## Protein content of type IV pilus preparations from Thermus thermophilus HB27 grown at 68 °C [1-382 of 1148]

Thermus thermophilus HB27 carries type IV pili, surface filaments that drive twitching motility and DNA uptake. This strain makes two forms: a wide pilus built from the pilin PilA4 and a narrow pilus built from PilA5, previously listed as the uncharacterised protein TT_C1836. Pili were stripped from cells grown on plates at 68 °C, the optimal growth temperature, by washing them in alkaline ethanolamine buffer. The filaments were then precipitated from the cell-free supernatant with ammonium sulfate.

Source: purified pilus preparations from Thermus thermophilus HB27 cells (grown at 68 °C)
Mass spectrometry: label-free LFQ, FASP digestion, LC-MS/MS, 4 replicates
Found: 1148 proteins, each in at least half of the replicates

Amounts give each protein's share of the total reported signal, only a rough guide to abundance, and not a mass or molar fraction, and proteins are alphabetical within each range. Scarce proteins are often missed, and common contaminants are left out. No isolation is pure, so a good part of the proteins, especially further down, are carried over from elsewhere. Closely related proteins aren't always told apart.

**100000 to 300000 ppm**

| symbol | description |
| --- | --- |
| groES | Co-chaperonin GroES |
| yceI | Protein yceI |

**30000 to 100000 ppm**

| symbol | description | known location |
| --- | --- | --- |
| groEL | Chaperonin GroEL | cytoplasm |
| pilA4 | Type IV wide pilus major component PilA4 | cell inner membrane and cell outer membrane |
| pilA5 | Type IV narrow pilus major component PilA5 | cell inner membrane and cell outer membrane |
| TT_C0984 | Putative DNA binding protein |  |
| TT_C1472 | Lipoprotein |  |

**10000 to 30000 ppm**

| gene | protein |
| --- | --- |
| ttuD | Sulfur carrier protein TtuD |
| TT_C0834 | Hypothetical conserved protein |
| TT_C1116 | Small heat shock protein |
| TT_C1172 | Isocitrate dehydrogenase (NADP) |
| TT_C1264 | Iron(III)-binding protein |
| TT_C1692 | Universal stress protein family |
| tuf1 | Elongation factor Tu |

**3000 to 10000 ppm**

| gene | protein |
| --- | --- |
| nusA | Transcription termination/antitermination protein NusA |
| ompH | Putative cationic outer membrane protein ompH |
| paaZ | PaaZ |
| phzF | Phenazine biosynthesis protein phzF |
| rplL | Large ribosomal subunit protein bL12 |
| rplO | Large ribosomal subunit protein uL15 |
| tig | Trigger factor |
| TT_C0421 | ABC transporter substrate-binding protein (Taurine) |
| TT_C0549 | Glyceraldehyde-3-phosphate dehydrogenase |
| TT_C0927 | Putative ribosomal associated protein |
| TT_C0956 | Protease Do |
| TT_C0964 | 5-nucleotidase |
| TT_C1088 | Protease I |
| TT_C1118 | Bacterioferritin |
| TT_C1120 | Small heat shock protein |
| TT_C1487 | ABC transporter ATP-binding protein |
| TT_C1488 | ABC transporter ATP-binding protein |
| TT_C1616 | Phage shock protein A |
| TT_C1754 | Dihydrolipoamide acetyltransferase |
| TT_C1855 | Hypothetical conserved protein |
| TT_P0013 | Precorrin-3B C17-methyltransferase |
| TT_P0039 | Sugar-binding protein |

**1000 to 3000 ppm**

| symbol | description |
| --- | --- |
| atpA | V-type ATP synthase alpha chain |
| atpB | V-type ATP synthase beta chain |
| clpB | Chaperone protein ClpB |
| dnaK | Chaperone protein DnaK |
| efp | Elongation factor P |
| floA | Flotillin-like protein FloA |
| fusA | Elongation factor G |
| gfh1 | Transcription inhibitor protein Gfh1 |
| gyrB | DNA gyrase subunit B |
| hisD | Histidinol dehydrogenase |
| infB | Translation initiation factor IF-2 |
| lysZ | [LysW]-aminoadipate kinase |
| metK | S-adenosylmethionine synthase |
| minD | Site-determining protein |
| pilQ | Competence protein pilQ |
| ppc | Phosphoenolpyruvate carboxylase |
| prkA | PrkA protein |
| purC | Phosphoribosylaminoimidazole-succinocarboxamide synthase |
| purL | Phosphoribosylformylglycinamidine synthase subunit PurL |
| recA | Protein RecA |
| rho | Transcription termination factor Rho |
| rnj | Ribonuclease J |
| rnr | Ribonuclease R |
| rplA | Large ribosomal subunit protein uL1 |
| rplP | Large ribosomal subunit protein uL16 |
| rplQ | Large ribosomal subunit protein bL17 |
| rplS | Large ribosomal subunit protein bL19 |
| rplW | Large ribosomal subunit protein uL23 |
| rplY | Large ribosomal subunit protein bL25 |
| rpmB | Large ribosomal subunit protein bL28 |
| rpsB | Small ribosomal subunit protein uS2 |
| rpsI | Small ribosomal subunit protein uS9 |
| sucC | Succinyl-CoA ligase |
| sufE | SufE protein |
| TT_C0026 | Cehydrogenase |
| TT_C0133 | N-acyl-L-amino acid amidohydrolase |
| TT_C0202 | Glucose dehydrogenase |
| TT_C0263 | Hypothetical conserved protein |
| TT_C0304 | Pyruvate phosphate dikinase |
| TT_C0354 | Cation-transporting ATPase |
| TT_C0374 | Aconitate hydratase |
| TT_C0379 | Outer membrane efflux protein |
| TT_C0384 | Lipoprotein |
| TT_C0390 | Iron(III) dicitrate-binding protein |
| TT_C0469 | Probable transcriptional regulatory protein TT_C0469 |
| TT_C0486 | Glutaredoxin-like protein |
| TT_C0597 | Leucine-, isoleucine-, valine-, threonine-, and alanine-binding protein |
| TT_C0634 | Succinate-semialdehyde dehydrogenase |
| TT_C0793 | TRAP transporter solute receptor, TAXI family |
| TT_C0870 | Putative dehydrogenase |
| TT_C0929 | Tail-specific protease |
| TT_C0965 | Glutamine synthetase |
| TT_C0966 | Leucine-, isoleucine-, valine-, threonine-, and alanine-binding protein |
| TT_C0994 | Transcriptional regulator |
| TT_C1119 | Heat-stable protein |
| TT_C1121 | Peptide chain release factor 3 |
| TT_C1134 | Translation elongation and release factors (GTPases) |
| TT_C1146 | Lipid/polyisoprenoid-binding YceI-like domain-containing protein |
| TT_C1217 | Curli assembly protein CsgG |
| TT_C1261 | Osmotically inducible protein C |
| TT_C1414 | Fructose-bisphosphate aldolase |
| TT_C1484 | NADH oxidase |
| TT_C1489 | ABC transporter ATP-binding protein |
| TT_C1532 | S-layer protein |
| TT_C1627 | Trehalose/maltose-binding protein |
| TT_C1630 | Phosphoglucomutase |
| TT_C1637 | Peptidyl-prolyl cis-trans isomerase |
| TT_C1699 | Dihydrolipoyllysine-residue succinyltransferase component of 2-oxoglutarate dehydrogenase complex |
| TT_C1726 | Phosphate-binding protein |
| TT_C1730 | Ferric uptake regulation protein |
| TT_C1790 | C4-dicarboxylate-binding protein |
| TT_C1822 | Thio-disulfide isomerase/thioredoxin |
| TT_C1824 | SSU ribosomal protein S1P |
| TT_C1834 | Tungsten-containing aldehyde ferredoxin oxidoreductase |
| TT_C1838 | General secretion pathway protein G |
| TT_C1924 | Uncharacterized protein |
| TT_P0016 | DUF3209 family protein |
| TT_P0107 | Csm6 6H domain-containing protein |

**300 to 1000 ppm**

| gene | name |
| --- | --- |
| acpP | Acyl carrier protein |
| acuB | Acetoin utilization acuB protein |
| adk | Adenylate kinase |
| argD | Acetylornithine/acetyl-lysine aminotransferase |
| argR | Arginine repressor |
| asd | Aspartate-semialdehyde dehydrogenase |
| ask | Aspartokinase |
| atpE | V-type ATP synthase subunit E |
| bpsA | N(4)-bis(aminopropyl)spermidine synthase |
| cbiG | CbiG protein |
| clpA | ATP-dependent clp protease ATP-binding subunit clpA |
| clpP | ATP-dependent Clp protease proteolytic subunit |
| degV | DegV protein |
| der | GTPase Der |
| eno | Enolase |
| era | GTPase Era |
| fabH | 3-oxoacyl-[acyl-carrier-protein] synthase 3 |
| frr | Ribosome-recycling factor |
| ftsH | ATP-dependent zinc metalloprotease FtsH |
| gatB | Aspartyl/glutamyl-tRNA(Asn/Gln) amidotransferase subunit B |
| gcvPA | Probable glycine dehydrogenase (decarboxylating) subunit 1 |
| glmS | Glutamine--fructose-6-phosphate aminotransferase [isomerizing] |
| glyA | Serine hydroxymethyltransferase |
| greA | Transcription elongation factor GreA |
| gyrA | DNA gyrase subunit A |
| hisI | Histidine biosynthesis bifunctional protein HisIE |
| hslU | ATP-dependent hsl protease ATP-binding subunit hslU |
| ileS | Isoleucine--tRNA ligase |
| ilvD | Dihydroxy-acid dehydratase |
| infA | Translation initiation factor IF-1 |
| leuA | 2-isopropylmalate synthase |
| leuB | 3-isopropylmalate dehydrogenase |
| lon2 | Lon protease 2 |
| lys20 | Homocitrate synthase |
| lysJ | [LysW]-aminoadipate semialdehyde transaminase |
| lysN | 2-aminoadipate transaminase |
| mdh | Malate dehydrogenase |
| mreB | Rod shape-determining protein mreB |
| pdxT | Pyridoxal 5'-phosphate synthase subunit PdxT |
| pgk | Phosphoglycerate kinase |
| phoU | Phosphate-specific transport system accessory protein PhoU |
| pilF | ATP-binding motif-containing protein pilF |
| pnp | Polyribonucleotide nucleotidyltransferase |
| proS | Proline--tRNA ligase |
| rex | Redox-sensing transcriptional repressor Rex |
| rpiA | Ribose-5-phosphate isomerase A |
| rplC | Large ribosomal subunit protein uL3 |
| rplD | Large ribosomal subunit protein uL4 |
| rplE | Large ribosomal subunit protein uL5 |
| rplI | Large ribosomal subunit protein bL9 |
| rplJ | Large ribosomal subunit protein uL10 |
| rplK | Large ribosomal subunit protein uL11 |
| rplM | Large ribosomal subunit protein uL13 |
| rpoA | DNA-directed RNA polymerase subunit alpha |
| rpsC | Small ribosomal subunit protein uS3 |
| rpsD | Small ribosomal subunit protein uS4 |
| rpsE | Small ribosomal subunit protein uS5 |
| rpsL | Small ribosomal subunit protein uS12 |
| rpsM | Small ribosomal subunit protein uS13 |
| secA | Protein translocase subunit SecA |
| truB | tRNA pseudouridine synthase B |
| tsf | Elongation factor Ts |
| TT_C0020 | Phospho-2-dehydro-3-deoxyheptonate aldolase/chorismate mutase |
| TT_C0045 | 3-oxoacyl-[acyl-carrier-protein] synthase 2 |
| TT_C0053 | Hypothetical conserved protein |
| TT_C0097 | Alcohol dehydrogenase |
| TT_C0115 | Homoserine dehydrogenase |
| TT_C0121 | Phosphoglycerate kinase |
| TT_C0169 | Succinyl-CoA ligase |
| TT_C0181 | Glutamine--tRNA ligase |
| TT_C0193 | Outer membrane protein |
| TT_C0211 | Sugar-binding transport ATP-binding protein |
| TT_C0224 | Thiol-disulfide isomerase/thioredoxin |
| TT_C0225 | Probable mannitol-binding protein with frameshift |
| TT_C0236 | Medium-chain-fatty-acid-CoA ligase |
| TT_C0238 | Acyl-CoA dehydrogenase, short-chain specific |
| TT_C0243 | Fibronectin/fibrinogen-binding protein |
| TT_C0246 | Hypothetical conserved protein |
| TT_C0291 | Phosphoglucomutase/phosphomannomutase |
| TT_C0322 | Uncharacterized protein |
| TT_C0367 | Hypothetical conserved protein |
| TT_C0404 | Putative beta-lactamase |
| TT_C0414 | Mannitol-binding protein |
| TT_C0423 | Uncharacterized protein |
| TT_C0497 | Hypothetical conserved protein |
| TT_C0498 | Stage V sporulation protein S |
| TT_C0512 | GatB/YqeY domain-containing protein |
| TT_C0536 | Acyl-CoA dehydrogenase |
| TT_C0539 | Hypothetical conserved protein |
| TT_C0541 | Hypothetical conserved protein |
| TT_C0586 | D-3-phosphoglycerate dehydrogenase |
| TT_C0588 | Mannosyl-3-phosphogylcerate synthase |
| TT_C0589 | Mannosyl-3-phosphoglycerate phosphatase |
| TT_C0663 | Peptidase M66 |
| TT_C0733 | Membrane lipoprotein |
| TT_C0736 | Hypothetical conserved protein |
| TT_C0758 | Biotin carboxylase |
| TT_C0763 | Putative hydrolase |
| TT_C0765 | Peptidase M20 dimerisation domain-containing protein |
| TT_C0767 | Gliding motility protein |
| TT_C0779 | Putative acyl-CoA dehydrogenase |
| TT_C0782 | Uncharacterized protein |
| TT_C0788 | Aminopeptidase |
| TT_C0807 | Amino acid ABC transporter, binding protein |
| TT_C0951 | Immunogenic protein |
| TT_C0953 | Immunogenic protein |
| TT_C0961 | Probable sulfite reductase |
| TT_C0978 | Citrate synthase |
| TT_C0997 | Two-component response regulator |
| TT_C1048 | Translation initiation factor 2 |
| TT_C1069 | Putative dehydratase |
| TT_C1087 | Aspartyl-tRNA synthetase |
| TT_C1090 | Succinate dehydrogenase flavoprotein subunit-like protein |
| TT_C1099 | Long-chain-fatty-acid-CoA ligase |
| TT_C1107 | Transglycosylase SLT domain-containing protein |
| TT_C1109 | CBS domain-containing protein |
| TT_C1122 | Heat-stable protein |
| TT_C1138 | Two-component response regulator |
| TT_C1211 | Glutamate dehydrogenase |
| TT_C1219 | Probable glycine C-acetyltransferase |
| TT_C1241 | Acylamino-acid-releasing enzyme |
| TT_C1249 | Adenine phosphoribosyltransferase |
| TT_C1250 | Adenine phosphoribosyltransferase |
| TT_C1251 | BFN domain-containing protein |
| TT_C1258 | Sulfurtransferase |
| TT_C1260 | Uncharacterized protein |
| TT_C1271 | Dipeptide-binding protein |
| TT_C1288 | Maltose/maltodextrin-binding protein |
| TT_C1294 | SPOR domain-containing protein |
| TT_C1354 | Hypothetical cytosolic protein |
| TT_C1407 | S-layer protein |
| TT_C1446 | Amidase/amidotransferase |
| TT_C1557 | Uncharacterized protein |
| TT_C1580 | Transporter |
| TT_C1589 | Hypothetical cytosolic protein |
| TT_C1631 | Peptidylprolyl isomerase |
| TT_C1633 | UspA domain-containing protein |
| TT_C1711 | 6-carboxyhexanoate-CoA ligase |
| TT_C1741 | Single-stranded DNA-binding protein |
| TT_C1762 | Glucose-1-phosphate thymidylyltransferase |
| TT_C1772 | Predicted kinase |
| TT_C1811 | Cold shock protein |
| TT_C1828 | Amylopullulanase |
| TT_C1839 | General secretion pathway protein G |
| TT_C1852 | Peptide chain release factor 2 |
| TT_C1861 | 3-oxoacyl-[acyl-carrier protein] reductase |
| TT_C1863 | Hypothetical conserved protein |
| TT_C1914 | NADH-quinone oxidoreductase |
| TT_C1960 | Aspartate aminotransferase |
| TT_C1966 | (S)-2-hydroxy-acid oxidase chain D |
| TT_P0010 | Precorrin-6Y C5,15-methyltransferase |
| TT_P0044 | Hypothetical conserved protein |
| TT_P0049 | SDR family NAD(P)-dependent oxidoreductase |
| TT_P0078 | Hypothetical conserved protein |
| TT_P0103 | CRISPR system Cms protein Csm2 |
| TT_P0135 | Hypothetical conserved protein |
| TT_P0146 | Uncharacterized protein |
| TT_P0175 | Ferrichrome-binding protein |
| valS | Valine--tRNA ligase |

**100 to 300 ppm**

| gene | protein name |
| --- | --- |
| acsA | Acetyl-coenzyme A synthetase |
| ago | Protein argonaute |
| apgM | Probable 2,3-bisphosphoglycerate-independent phosphoglycerate mutase |
| appD | Oligopeptide transport ATP-binding protein appD |
| chlI | Magnesium-chelatase subunit chlI |
| folE | GTP cyclohydrolase 1 |
| ftsA | Cell division protein FtsA |
| ftsZ | Cell division protein FtsZ |
| glyQS | Glycine--tRNA ligase |
| guaB | Inosine-5-monophosphate dehydrogenase |
| hslO | 33 kDa chaperonin |
| infC | Translation initiation factor IF-3 |
| leuS | Leucine--tRNA ligase |
| lysS | Lysine--tRNA ligase |
| ndk | Nucleoside diphosphate kinase |
| nusG | Transcription termination/antitermination protein NusG |
| paaC | Phenylacetic acid degradation protein paaC |
| pepA | Probable cytosol aminopeptidase |
| pilM | Pilus-associated protein pilM |
| pilT | Pili retraction protein pilT |
| pilW | Competence protein pilW |
| ppa | Inorganic pyrophosphatase |
| proA | Gamma-glutamyl phosphate reductase |
| purD | Phosphoribosylamine--glycine ligase |
| purS | Phosphoribosylformylglycinamidine synthase subunit PurS |
| rimP | Ribosome maturation factor RimP |
| rny | Ribonuclease Y |
| rplB | Large ribosomal subunit protein uL2 |
| rplR | Large ribosomal subunit protein uL18 |
| rplT | Large ribosomal subunit protein bL20 |
| rplU | Large ribosomal subunit protein bL21 |
| rplV | Large ribosomal subunit protein uL22 |
| rpmA | Large ribosomal subunit protein bL27 |
| rpmI | Large ribosomal subunit protein bL35 |
| rpoB | DNA-directed RNA polymerase subunit beta |
| rpoC | DNA-directed RNA polymerase subunit beta' |
| rpsG | Small ribosomal subunit protein uS7 |
| rtcB | RNA-splicing ligase RtcB |
| scU | IscU protein |
| soxY | SoxY protein |
| soxZ | SoxZ |
| tetR | Transcriptional regulator, tetR family |
| thiG | Thiazole synthase |
| tldD | TldD protein |
| ttuB | Sulfur carrier protein TtuB |
| TT_C0011 | Sugar ABC transporter, periplasmic sugar-binding protein, putative |
| TT_C0047 | 3-oxoacyl-[acyl-carrier protein] reductase |
| TT_C0048 | Malonyl CoA-acyl carrier protein transacylase |
| TT_C0056 | Thiamin-monophosphate kinase |
| TT_C0117 | Threonine synthase |
| TT_C0222 | UDP-glucose 4-epimerase, putative |
| TT_C0226 | Galactokinase |
| TT_C0233 | Peptidylprolyl isomerase |
| TT_C0245 | Hypothetical conserved protein |
| TT_C0274 | Lipopolysaccharide biosynthesis protein |
| TT_C0295 | Iron-sulfur cluster carrier protein |
| TT_C0328 | Glucose-binding protein |
| TT_C0448 | Phospho-2-dehydro-3-deoxyheptonate aldolase |
| TT_C0602 | Phenylacetate-coenzyme A ligase |
| TT_C0622 | Hypothetical conserved protein |
| TT_C0690 | DNA polymerase |
| TT_C0766 | Probable gliding protein |
| TT_C0780 | Electron transfer flavoprotein beta-subunit |
| TT_C0781 | Electron transfer flavoprotein alpha-subunit |
| TT_C0783 | Putative propionyl-CoA carboxylase beta chain |
| TT_C0800 | Indole-3-glycerol phosphate synthase |
| TT_C0878 | Cell division topological specificity factor |
| TT_C0919 | Acetyl-coenzyme A synthetase |
| TT_C0933 | Bacterioferritin comigratory protein |
| TT_C0985 | DUF2229 domain-containing protein |
| TT_C0999 | Hypothetical conserved protein |
| TT_C1047 | Sulfide dehydrogenase (Flavocytochrome C) |
| TT_C1081 | Fructose-1,6-bisphosphatase |
| TT_C1204 | Tetratricopeptide repeat protein |
| TT_C1205 | Deoxyhypusine synthase-like protein |
| TT_C1227 | Uncharacterized protein |
| TT_C1246 | Putative regulatory protein FmdB zinc ribbon domain-containing protein |
| TT_C1292 | Lipoprotein |
| TT_C1334 | Carboxypeptidase G2 |
| TT_C1340 | PatA-like N-terminal domain-containing protein |
| TT_C1385 | Thioredoxin |
| TT_C1388 | Mannose-6-phosphate isomerase/mannose-1-phosphate guanylyl transferase (GDP) |
| TT_C1429 | NurA domain-containing protein |
| TT_C1501 | Oligoendopeptidase F |
| TT_C1514 | Sugar-binding protein |
| TT_C1530 | Peripheral subunit-binding (PSBD) domain-containing protein |
| TT_C1543 | Ribosomal protein S6 modification protein |
| TT_C1570 | Cytochrome c |
| TT_C1601 | Uncharacterized protein |
| TT_C1609 | DNA polymerase III subunit beta |
| TT_C1643 | Putative tetratricopeptide repeat family protein |
| TT_C1672 | Cytochrome c oxidase subunit 2 |
| TT_C1679 | DinB-like domain-containing protein |
| TT_C1698 | 2-oxoglutarate dehydrogenase E1 component |
| TT_C1715 | Thermostable carboxypeptidase 1 |
| TT_C1753 | Dihydrolipoyl dehydrogenase |
| TT_C1766 | Hypoxanthine-guanine phosphoribosyltransferase |
| TT_C1780 | NAD/NADP transhydrogenase alpha subunit 1 |
| TT_C1794 | Universal stress protein family |
| TT_C1802 | Dihydrolipoamide acetyltransferase |
| TT_C1857 | Translation initiation inhibitor |
| TT_C1872 | Pseudocatalase |
| TT_C1915 | NADH-quinone oxidoreductase chain F |
| TT_C1930 | Ribonucleoside-diphosphate reductase |
| TT_C1978 | Two-component response regulator |
| TT_P0104 | CRISPR system Cms endoribonuclease Csm3 |
| TT_P0174 | Imelysin-like domain-containing protein |
| TT_P0200 | Uncharacterized protein |
| uvrA | UvrABC system protein A |

Values are percentage shares of the total protein signal, not absolute amounts. The two major pilins, PilA4 and PilA5, rank fifth and sixth at similar levels, behind GroES and yceI. Cytoplasmic proteins such as GroES, GroEL, elongation factor Tu and ribosomal proteins also rank high, so the preparation is a crude enrichment that carries cell contents as well as pili.